# Mthfs – 5-formyltetrahydrofolate cyclo-ligase in Mus musculus [Q9D110]

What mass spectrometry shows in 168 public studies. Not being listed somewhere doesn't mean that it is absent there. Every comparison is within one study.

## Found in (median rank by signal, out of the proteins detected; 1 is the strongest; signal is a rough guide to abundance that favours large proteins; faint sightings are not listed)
* gastric epithelial cells; #1500 of 4400 (1 study)
* marginal zone B cells; #1600 of 4900 (1 study)
* splenic marginal zone B cells; #1600 of 4900 (1 study)
* lung neutrophils; #1500 of 3800 (1 study)
* hepatocytes; #2000 of 6600 (3 studies, 680 to 3500)
* B cells; #1900 of 6000 (3 studies, 1900 to 4900)
* type II pneumocytes; #1000 of 1600 (1 study)
* peritoneal exudate cells; #1900 of 4700 (1 study)
* liver; #2000 of 5200 (61 studies, middle half 1600 to 2500)
* spleen B cells; #2200 of 5900 (2 studies, 2100 to 2200)
* kidney; #2200 of 5200 (20 studies, middle half 1800 to 2900)
* cultured microglia; #2600 of 7000 (1 study)
* spinal cord macrophages; #2900 of 8400 (1 study)
* Th2 cells; #2800 of 7200 (1 study)
* sperm; #1700 of 2700 (1 study)
* late 2-cell embryo; #2400 of 5200 (2 studies, 2200 to 2700)
* naive CD4+ T cells; #2100 of 3800 (1 study)
* muscle; #2000 of 3500 (1 study)
* natural killer cells; #2300 of 4600 (2 studies, 1700 to 2800)
* MII oocytes; #2500 of 5200 (2 studies, 2300 to 2700)
* oocytes and preimplantation embryos; #1800 of 2600 (1 study)
* peritoneal mast cells; #2400 of 4700 (1 study)
* late 1-cell embryo; #2600 of 5200 (2 studies, 2100 to 3000)
* visceral adipose tissue; #3300 of 8700 (1 study)
* subcutaneous adipose tissue; #3300 of 8700 (1 study)
* primary hepatocytes; #2500 of 4900 (2 studies, 2300 to 2800)
* colon epithelial cells; #3000 of 6800 (3 studies, 2300 to 3200)
* reprogrammed hepatocytes; #2300 of 3800 (1 study)
* liver-recruited macrophages; #2600 of 4600 (1 study)
* liver sinusoidal endothelial cells; #3100 of 6500 (1 study)
* synovial fluid cells; #2100 of 3100 (1 study)
* brown adipose tissue; #3000 of 6000 (5 studies, 2600 to 3800)
* preMegE bone marrow progenitors; #2500 of 4200 (1 study)
* heart; #2700 of 4800 (2 studies, 2100 to 3200)
* pancreas; #3400 of 7400 (2 studies, 2500 to 4300)
* bone marrow-derived macrophages; #3100 of 6200 (6 studies, 1100 to 5100)
* activated splenocytes; #2800 of 5000 (1 study)
* T cells; #3200 of 6100 (3 studies, 1500 to 4700)
* hematopoietic progenitor cells; #3300 of 6600 (1 study)
* epididymal white adipose tissue; #2900 of 4800 (3 studies, 2200 to 4700)
* bone marrow neutrophils; #2800 of 4200 (1 study)
* submandibular gland; #2700 of 3900 (1 study)
* lung fibroblasts; #3600 of 7100 (1 study)
* CD4+ T cells; #3300 of 5900 (2 studies, 3000 to 3600)
* microglia; #3500 of 6500 (6 studies, 1500 to 3800)
* spleen; #3400 of 6100 (7 studies, 1600 to 5500)
* lung tumor; #3300 of 5500 (1 study)
* activated CD4+ T cells; #3000 of 4400 (1 study)
* colon epithelium (Mus musculus with Citrobacter rodentium); #3700 of 6300 (1 study)
* BV-2 cells; #4200 of 8100 (1 study)
* pancreatic islets; #4300 of 8400 (3 studies, 3600 to 4400)
* N9 microglia; #3900 of 6300 (1 study)
* hepatoma cells; #4600 of 8600 (1 study)
* lung; #3800 of 5800 (9 studies, middle half 2100 to 5200)
* colon; #4700 of 8800 (3 studies, 1600 to 6900)
* embryonic fibroblasts; #4300 of 7200 (2 studies, 3800 to 4800)
* LM3 cells; #3900 of 5800 (1 study)
* γδT17 cells; #4000 of 6100 (1 study)
* mammary xenograft tumor (Homo sapiens with Mus musculus); #4800 of 8100 (1 study)
* activated B cells; #4700 of 7800 (2 studies, 3800 to 5600)
* forebrain; #4600 of 7600 (1 study)
* immortalized bone marrow-derived macrophages; #4300 of 6300 (1 study)
* CD8+ T cells; #4500 of 6600 (5 studies, 2300 to 4900)
* cortical astrocytes; #4500 of 6500 (1 study)
* embryo head; #5000 of 7400 (1 study)
* brain; #6200 of 9400 (3 studies, 2800 to 6400)

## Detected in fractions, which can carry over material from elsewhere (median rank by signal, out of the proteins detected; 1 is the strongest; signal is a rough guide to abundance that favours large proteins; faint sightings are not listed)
* liver, cytoplasm; #1300 of 6600 (1 study)
* brown adipose tissue, mitochondria; #1200 of 4300 (1 study)

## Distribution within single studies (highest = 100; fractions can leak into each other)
* kidney 100, lung 39, spleen 32
* cultured microglia 100, microglia 43, BV-2 cells 30
* liver 100, kidney 86, brain 16
* fractions of 4T1 cells: motile vesicles 100, blebbisomes 32, 2800 g pellet 15, small extracellular vesicles 13, down to large extracellular vesicles 13

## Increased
* rapamycin vs no rapamycin, both with anti-IgM + anti-CD40 + IL-4, in primary B cells from mouse lymph nodes, activated in culture: 3.2× (n=3)
* Elp3 knockout vs control, both with 50 nM rapamycin, in mouse EPP2 pancreatic cancer cells with doxycycline-induced Cas9: 1.5× (n=5)
* 50 nM rapamycin (40 h) vs DMSO in Elp3 knockout cells, in mouse EPP2 pancreatic cancer cells with doxycycline-induced Cas9: 1.8× (n=5)
* Ssbp1 knockout vs control, in ultrapure mitochondria isolated from hearts of 17-week-old mice: 1.5× (n=5)
* day 4 neutrophils vs day 0 progenitors, control cells, in neutrophils differentiated from mouse Hoxb8 cells for 4 days vs mouse Hoxb8 cell-derived progenitors, before differentiation: 1.7× (n=3)
* 4 weeks vs 1 week of age, in kidney of C57BL/6J mice: 2.2× (n=10)
* IMT vs vehicle, both on a high-fat diet, in ultrapure mitochondria isolated from liver of adult male C57BL/6N mice on a high-fat diet: 1.5× (n=3)
* APP NL-G-F knock-in vs wild type, 12 months old, in CD11b-positive microglia isolated from cerebrum of mice: 1.5× (n=3)
* 24 h 2D culture of primary hepatocytes vs whole liver, in primary hepatocytes isolated from liver of adult male C57BL/6NTac mice and 2D-cultured vs liver of adult male C57BL/6NTac mice: 2.4× (n=8)
* spared nerve injury vs sham surgery, 14 days after, in sciatic nerve of 4-week-old male mice: 1.7× (n=6)
* zygotene vs leptotene spermatocytes, in sorted male germ cells from mouse testis: 3× (n=3)
* 4 weeks vs 1 week of age, in spleen of C57BL/6J mice: 1.5× (n=10)

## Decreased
* activated vs naive, in primary B cells from mouse lymph nodes: 1.8× (n=3)
* anti-CD40 + IL-4 (40 h) vs naive, in B cells purified from lymph nodes of adult C57BL/6 mice: 4.1× (n=3)
* anti-IgM (40 h) vs naive, in B cells purified from lymph nodes of adult C57BL/6 mice: 4× (n=3)
* anti-IgM + anti-CD40 (40 h) vs naive, in B cells purified from lymph nodes of adult C57BL/6 mice: 6× (n=3)
* anti-IgM + anti-CD40 + IL-4 (40 h) vs naive, in B cells purified from lymph nodes of adult C57BL/6 mice: 6.1× (n=3)
* anti-IgM + IL-4 (40 h) vs naive, in B cells purified from lymph nodes of adult C57BL/6 mice: 5.4× (n=3)
* Compound 27 Elovl1 inhibitor (7 days) vs vehicle, in membrane fraction of bone marrow cells from INR leukemic mice co-cultured with bone marrow endothelial cells: 7.3× (n=3)
* wild-type C. rodentium-attached cells (6 dpi) vs uninfected, in EpCAM+ colonic epithelial cells sorted from distal colon of C57BL/6 mice: 2.1× (n=3)
* CRM12 C. rodentium-attached cells (6 dpi) vs uninfected, in EpCAM+ colonic epithelial cells sorted from distal colon of C57BL/6 mice: 1.8× (n=3)
* LPS (24 h) vs untreated, in wild type cells, in immortalized adult-derived mouse microglial (IMG) cells: 1.5× (n=3)
* LPS (24 h) vs untreated, in Kdm5b knockout cells, in immortalized adult-derived mouse microglial (IMG) cells: 2.5× (n=3)
* round spermatids vs late diplotene spermatocytes, in sorted male germ cells from mouse testis: 2.2× (n=3)
* early pachytene vs zygotene spermatocytes, in sorted male germ cells from mouse testis: 4.3× (n=3)
* early diplotene vs late pachytene spermatocytes, in sorted male germ cells from mouse testis: quantified only in Late pachytene (n=3)

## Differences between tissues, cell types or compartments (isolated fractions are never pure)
* MoVes vs small EVs, in extracellular vesicles from mouse 4T1 breast cancer cells: 7.7× higher (n=3)
* MoVes vs large EVs, in extracellular vesicles from mouse 4T1 breast cancer cells: 6.6× higher (n=3)
* kidney vs brain, in Mus musculus: 5.2× higher (n=2)
* liver vs brain, in Mus musculus: 6.1× higher (n=2)
* lung vs kidney, in Mus musculus: 3× lower (n=3)
* preCFU-E vs preMegE, both wild type, in Mus musculus: 1.9× lower (n=3)
* thymus vs spleen, in Mus musculus: quantified only in spleen (n=3)

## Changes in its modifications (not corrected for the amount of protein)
* S8 phosphorylation (Q9D110): long-acting glucagon analogue vs vehicle, chow diet, in liver of mice: 1.6× higher (n=4)